H16_B0794 Extracytoplasmic solute receptor protein, Cupriavidus necator

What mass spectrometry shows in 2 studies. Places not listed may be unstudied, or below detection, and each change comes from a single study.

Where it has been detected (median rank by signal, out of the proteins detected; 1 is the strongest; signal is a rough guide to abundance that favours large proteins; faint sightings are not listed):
  cultured cells: rank 150 of 3100 (2 studies, 85 to 210)

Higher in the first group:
  Cupriavidus necator H16 strain 2071 autotrophic cultures | 5% CO2 vs 0.05% CO2 | 1.9-fold (n=3)

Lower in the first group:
  Cupriavidus necator H16 cells from substrate-limited chemostats | dilution rate 0.25 per h vs 0.05 per h, both fructose-limited | 23-fold (n=4)
  Cupriavidus necator H16 cells from substrate-limited chemostats | dilution rate 0.25 per h vs 0.05 per h, both formate-limited | 7-fold (n=4)